# Irgq – Immunity-related GTPase family Q protein, Mus musculus

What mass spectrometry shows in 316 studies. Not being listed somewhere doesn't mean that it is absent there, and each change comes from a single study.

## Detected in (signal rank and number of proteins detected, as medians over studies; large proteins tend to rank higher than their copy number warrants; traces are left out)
- renal proximal tubule cells — #210 of 2000 (1 study)
- intestinal crypts — #770 of 4100 (1 study)
- muscle stem cells — #1100 of 6900 (1 study)
- nucleus accumbens — #990 of 5400 (1 study)
- primary neurons — #1500 of 9200 (1 study)
- MIN6 cells — #1500 of 8300 (1 study)
- embryonic cerebral cortex — #1400 of 6200 (2 studies, 1100 to 1800)
- midbrain — #1300 of 5100 (1 study)
- hippocampal neurons — #1600 of 7300 (2 studies, 1200 to 2000)
- cortical neurons (Mus musculus with West Nile virus) — #1300 of 4800 (1 study)
- neocortex — #1400 of 5100 (1 study)
- sciatic nerve — #1400 of 5500 (6 studies, 470 to 1900)
- embryo head — #1700 of 7400 (1 study)
- cortical neurons — #1500 of 5200 (8 studies, middle half 1200 to 1800)
- cortex — #1600 of 5400 (2 studies, 720 to 2400)
- bone marrow — #2000 of 7600 (2 studies, 1200 to 2900)
- corpus callosum — #1700 of 5100 (2 studies, 1400 to 2000)
- hypothalamus — #1800 of 6200 (6 studies, 980 to 2200)
- peripheral nerve — #1300 of 2900 (1 study)
- dentate gyrus — #1500 of 3800 (2 studies, 1000 to 1900)
- frontal cortex — #1600 of 4200 (1 study)
- cultured hippocampal neurons — #1600 of 4400 (1 study)
- brain — #1900 of 5500 (36 studies, middle half 1300 to 2200)
- spinal cord — #1500 of 3400 (4 studies, 1200 to 1700)
- thalamus — #2400 of 8800 (1 study)
- hippocampus — #1800 of 4800 (29 studies, middle half 1400 to 2300)
- ventral tegmental area — #1500 of 3200 (1 study)
- testis — #2500 of 8900 (2 studies, 100 to 4900)
- lens fiber cells — #1300 of 2300 (1 study)
- prefrontal cortex — #2000 of 5600 (4 studies, 1400 to 2900)
- inhibitory forebrain neurons — #1700 of 3800 (1 study)
- γδT17 cells — #2100 of 6100 (1 study)
- peritoneal mast cells — #1900 of 4700 (1 study)
- primary myoblasts — #2100 of 6000 (1 study)
- cerebral cortex — #2100 of 5600 (12 studies, middle half 1600 to 2300)
- peritoneal exudate cells — #1900 of 4700 (1 study)
- muscle — #1700 of 3500 (1 study)
- mast cells — #2400 of 6600 (1 study)
- C2C12 myotubes — #1800 of 3700 (2 studies, 1200 to 2400)
- adipose tissue — #2400 of 6500 (1 study)
- distal colon — #2300 of 6000 (1 study)
- cortico-hippocampal neurons — #1900 of 3800 (1 study)
- intestine — #2700 of 7800 (2 studies, 2500 to 2800)
- large intestine — #2600 of 7300 (1 study)
- olfactory bulb — #1900 of 3600 (1 study)
- cortical cultures — #2000 of 4200 (1 study)
- subcutaneous adipose tissue — #2900 of 8700 (1 study)
- striatum — #2300 of 5400 (6 studies, 1200 to 3800)
- proximal colon — #2400 of 5900 (1 study)
- pancreatic epithelial cells — #2300 of 5400 (1 study)
- pancreatic islets — #2700 of 7200 (4 studies, 2200 to 5700)
- cerebellum — #2500 of 6000 (5 studies, 2400 to 3300)
- hepatoma cells — #3100 of 8600 (1 study)
- skeletal muscle — #2000 of 3800 (7 studies, 1800 to 2500)
- cortical cultures (Mus musculus with Human alphaherpesvirus 1) — #2100 of 4100 (1 study)
- small intestine — #2400 of 5200 (1 study)
- gonadal adipose tissue — #2700 of 6400 (1 study)
- podocytes — #2900 of 7400 (1 study)
- hippocampal CA pyramidal cell layer — #2100 of 3800 (1 study)
- pancreatic cancer cells — #2900 of 7100 (1 study)
- spinal cord stem cell cultures — #3100 of 7700 (1 study)
- calvarial osteoblasts — #2400 of 4800 (1 study)
- marginal zone B cells — #2500 of 4900 (1 study)
- splenic marginal zone B cells — #2500 of 4900 (1 study)
- visceral adipose tissue — #2800 of 6300 (2 studies, 2700 to 2900)
- lung fibroblasts — #3000 of 7100 (1 study)
- cortical thymic epithelial cells — #2000 of 2900 (1 study)
- ileum — #2800 of 6100 (1 study)
- heart left ventricle — #2600 of 5000 (1 study)
- glomerulus — #2900 of 6300 (3 studies, 2100 to 5100)
- dorsal root ganglion — #3300 of 7900 (3 studies, 2300 to 4100)
- bEnd.3 cells — #2800 of 5300 (2 studies, 2600 to 3000)
- lens — #2100 of 3100 (2 studies, 2100 to 2200)
- B16 cells — #2900 of 5600 (1 study)
- primary hepatocytes — #2700 of 4900 (2 studies, 2300 to 3100)
- lung adenocarcinoma cells — #2900 of 5500 (1 study)
- embryonic fibroblasts — #3200 of 6600 (12 studies, middle half 2400 to 3700)
- stomach — #3400 of 7700 (3 studies, 2600 to 3900)
- ovary — #3500 of 7900 (1 study)
- subcutaneous white adipose tissue — #3100 of 6100 (3 studies, 2000 to 4400)
- pancreatic cancer organoids — #2900 of 5100 (1 study)
- C2C12 cells — #3200 of 6100 (2 studies, 3100 to 3300)
- kidney tubules — #3300 of 6600 (1 study)
- GT1-7 cells — #2500 of 3700 (1 study)
- colon — #3700 of 8200 (4 studies, 2700 to 5000)
- brown adipose tissue — #3200 of 6100 (2 studies, 2500 to 3900)
- kidney glomerulus — #3900 of 8800 (1 study)
- thymus — #3700 of 7900 (2 studies, 3100 to 4200)
- hepatocytes — #3200 of 5800 (2 studies, 1500 to 4900)
- cardiac outflow tract — #3300 of 6200 (1 study)
- lung tumor — #3200 of 5500 (1 study)
- activated splenocytes — #3100 of 5000 (1 study)
- left ventricle — #3000 of 5000 (2 studies, 2800 to 3300)
- quadriceps muscle — #2800 of 4000 (1 study)
- blastocyst — #3200 of 5200 (2 studies, 3100 to 3300)
- immortalized bone marrow-derived macrophages — #3500 of 6300 (1 study)
- liver — #3500 of 6300 (36 studies, middle half 3200 to 3800)
- left atrium — #3300 of 5500 (1 study)
- somites — #3900 of 7500 (1 study)
- RAW264.7 cells — #3400 of 5700 (2 studies)
- spleen B cells — #3300 of 5300 (1 study)
- BV-2 cells — #4000 of 8100 (1 study)
- Th2 cells — #3800 of 7200 (1 study)
- glomeruli — #4500 of 9700 (1 study)
- right atrium — #3400 of 5500 (2 studies, 3300 to 3500)
- lung — #4000 of 7400 (8 studies, middle half 3700 to 4200)
- paw skin — #3800 of 6900 (2 studies)
- right ventricle — #3200 of 4900 (2 studies, 3000 to 3500)
- heart — #3600 of 5900 (6 studies, 2400 to 4300)
- fibroblasts — #4100 of 7900 (1 study)
- spleen — #4100 of 7900 (6 studies, 2900 to 4900)
- kidney — #3800 of 6800 (9 studies, middle half 3200 to 3900)
- brain endothelial cells — #4000 of 7200 (1 study)
- epididymal white adipose tissue — #3700 of 6200 (3 studies, 2400 to 4000)
- retina — #3700 of 6100 (5 studies, 1800 to 4200)
- aorta — #3300 of 4800 (1 study)
- bone marrow-derived macrophages — #3800 of 6300 (4 studies, 3500 to 4200)
- activated B cells — #4200 of 7800 (2 studies, 4100 to 4400)
- B cells — #4000 of 6800 (2 studies, 3700 to 4300)
- macrophages — #3600 of 5500 (2 studies, 3400 to 3800)
- LM3 cells — #3700 of 5800 (1 study)
- liver sinusoidal endothelial cells — #3900 of 6500 (1 study)
- gonadal white adipocytes — #4300 of 7600 (1 study)
- colon epithelial cells — #4100 of 6800 (1 study)
- NIH-3T3 cells — #3900 of 6200 (2 studies, 3700 to 4100)
- astrocytes — #4100 of 6800 (2 studies, 3600 to 4600)
- colon epithelium (Mus musculus with Citrobacter rodentium) — #4000 of 6300 (1 study)
- femur — #3900 of 6200 (1 study)
- cortical astrocytes — #4000 of 6500 (1 study)
- diaphragm — #3900 of 6100 (1 study)
- E0771 cells — #3900 of 6000 (1 study)
- IMG microglial cells — #4500 of 7700 (2 studies, 4300 to 4800)
- CD8+ T cells — #4500 of 7700 (5 studies, 3300 to 5300)
- lymph node T cells — #4400 of 7000 (1 study)
- ML-1 cells — #4400 of 7000 (1 study)
- embryonic stem cells — #4300 of 6600 (2 studies, 3100 to 5600)
- posterior presomitic mesoderm — #4600 of 7400 (1 study)
- anterior presomitic mesoderm — #4700 of 7500 (1 study)
- splenic red pulp macrophages — #4300 of 6400 (1 study)
- CD4+ T cells — #4900 of 7200 (4 studies, 4600 to 5000)
- B16-F10 cells — #4900 of 7400 (1 study)
- mammary xenograft tumor (Homo sapiens with Mus musculus) — #5200 of 8300 (1 study)
- blood progenitor cells — #5300 of 8300 (1 study)
- Hepa 1-6 cells — #5200 of 7800 (1 study)

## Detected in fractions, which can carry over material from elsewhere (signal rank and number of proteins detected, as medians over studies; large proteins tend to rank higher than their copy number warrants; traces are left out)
- cerebral cortex, cytosol — #1400 of 8200 (1 study)
- hippocampus, synaptosomes — #1200 of 5000 (1 study)
- hippocampus, cytosol — #1400 of 7800 (1 study)
- cortical neuron neurites, neurites — #1300 of 4500 (1 study)
- small intestinal epithelial cells, cytosol — #1400 of 4900 (1 study)

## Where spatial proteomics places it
- cytoplasm — liver

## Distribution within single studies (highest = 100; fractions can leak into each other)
- morula 100, 8-cell embryo 81, 4-cell embryo 65, blastocyst 54, down to late 2-cell embryo 29
- BV-2 cells 100, cultured microglia 21, microglia 15
- cerebral cortex 100, hippocampus 88, cerebellum 45
- brain 100, liver 48, kidney 41
- brain 100, liver 33, large intestine 31, stomach 30, down to lung 19
- sciatic nerve 100, dorsal root ganglion 62, dorsal spinal cord 57, paw skin 30
- fractions of neural stem cells: cytosol 100, whole 58, nucleus 17

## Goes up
- mouse oocytes and preimplantation embryos | 4-cell embryo vs late 2-cell embryo | 2.2× (n=3)
- splenic CD23+ B cells from mice, purified and stimulated in vitro | TLR9 ligand added vs none, in Rock1 knockout B cells stimulated with anti-IgM and anti-CD40 | 1.3× (n=4)
- B cells purified from lymph nodes of adult C57BL/6 mice | anti-CD40 (40 h) vs naive | 1.5× (n=3)
- single pre-implantation mouse embryos | FOXO inhibitor vs none, both under mTOR inhibitor for 5 days | 1.9× (n=4)
- brown adipose tissue of adult male C57BL/6J mice | diet-induced obesity (high-fat diet) vs normal chow control | 1.8× (n=6)
- mouse embryonic stem cell-derived gastruloids | 120 h vs 0 h | 1.8× (n=3)
- mouse Hepa1-6 hepatoma cells | 6-AN/Cys@ZIF-8 (24 h) vs untreated | 1.5× (n=4)
- immortalized bone-marrow-derived macrophages from mice | transfected Kdo2-lipid A (1 ng/mL, 24 h) vs untreated | 4.8× (n=3)
- mouse kidney medullary (KM) cells | ethanol vs untreated, in wild-type cells | quantified only in WT EtOH (n=3)
- mouse kidney medullary (KM) cells | ethanol vs untreated, in Bbs4 knockout cells | quantified only in Bbs4 KO EtOH (n=3)
- mouse oocytes and preimplantation embryos | late 2-cell embryo vs late 1-cell embryo | quantified only in late 2-cell (n=3)
- cytoplasmic fraction of livers from 3-month-old C57BL/6 mice | hepatocyte-specific Atg7 knockout vs control | 3.8×
- cytoplasmic fraction of livers from 3-month-old C57BL/6 mice | hepatocyte Atg7 knockout with p62 S351A vs control | 3.6×
- cultured primary mouse mast cells | IL-4 and IL-33 vs untreated | 1.6× (n=4)
- cultured primary mouse mast cells | IgE, IL-4 and IL-33 vs untreated | 1.9× (n=4)
- oocytes isolated from mouse ovaries | postnatal day 5 vs day 2 | 2.2× (n=6)
- striatum of mice | R6/2 vs non-carrier, both with astrocyte-targeted ZFP | 2× (n=3)
- visceral white adipose tissue of adult male C57BL/6 mice | high-fat diet vs control diet | 1.5× (n=6)
- visceral white adipose tissue of adult male C57BL/6 mice | high-fat diet in low responders vs control diet | 1.7× (n=6)

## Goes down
- B cells purified from lymph nodes of adult C57BL/6 mice | anti-IgM (40 h) vs naive | 1.7× (n=3)
- B cells purified from lymph nodes of adult C57BL/6 mice | anti-IgM + anti-CD40 (40 h) vs naive | 1.9× (n=3)
- B cells purified from lymph nodes of adult C57BL/6 mice | anti-IgM + anti-CD40 + IL-4 (40 h) vs naive | 2.5× (n=3)
- B cells purified from lymph nodes of adult C57BL/6 mice | anti-IgM + IL-4 (40 h) vs naive | 1.9× (n=3)
- brain of mice | aged vs postnatal day 25 | 2.2× (n=3)
- brain of C57BL/6J mice | 4 weeks vs 1 week of age | 1.9× (n=9)
- C2C12 mouse myotubes | sorafenib vs DMSO | 1.5× (n=3)
- primary CD4+ T cells from mice transduced with an empty vector | CD3/CD28 activation for 48 h vs non-stimulated, empty vector | 2.1× (n=4)
- CD8+ T cells from wild-type mice | CD3/CD28 stimulation for 48 h vs not stimulated, Foxk1 knockout | 1.6× (n=4)
- EpCAM+ colonic epithelial cells sorted from distal colon of C57BL/6 mice | wild-type C. rodentium-attached cells (6 dpi) vs uninfected | 1.4× (n=3)
- EpCAM+ colonic epithelial cells sorted from distal colon of C57BL/6 mice | CRM12 C. rodentium-attached cells (6 dpi) vs uninfected | 1.3× (n=3)
- epiblast-like cells differentiated for 48 h from mouse J1 embryonic stem cells vs naive mouse J1 embryonic stem cells cultured in 2i/LIF | epiblast-like cells (48 h differentiation) vs naive embryonic stem cells, both wild type | 2.1× (n=3)
- immortalized mouse macrophages (wild type) | LPS (6 h) vs untreated | 2.7× (n=3)
- immortalized mouse macrophages (wild type) | LPS (24 h) vs untreated | 2.7× (n=3)
- kidney of C57BL/6J mice | 4 weeks vs 1 week of age | 1.6× (n=10)
- mouse MBEC4 brain microvascular endothelial cells | low arginine vs normal arginine medium, both with GCN2iB | 1.5× (n=3)
- oocytes isolated from mouse ovaries | postnatal day 10 vs day 5 | quantified only in P5 (n=6)
- sorted male germ cells from mouse testis | zygotene vs leptotene spermatocytes | 2.6× (n=3)

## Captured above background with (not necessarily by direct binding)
- streptavidin pull-downs from L3-L5 dorsal root ganglia of adult mice fed biotin water | Advillin-Cre TurboID vs Cre-negative control, both given biotin water | 4.6× (n=8)

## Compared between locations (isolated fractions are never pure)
- Mus musculus | brain capillary fraction vs whole brain lysate | 8.7× lower (n=4)
- Mus musculus | kidney vs brain | 2.5× lower (n=2)
- heart tissue of mice | left atrium vs left ventricle | 1.6× higher (n=3)
- Mus musculus | liver vs brain | 2.1× lower (n=2)
- mouse neural stem cells | nucleus vs whole cell input | 3.6× lower (n=4)
- mouse neural stem cells | nucleus vs cytosol | 6× lower (n=4)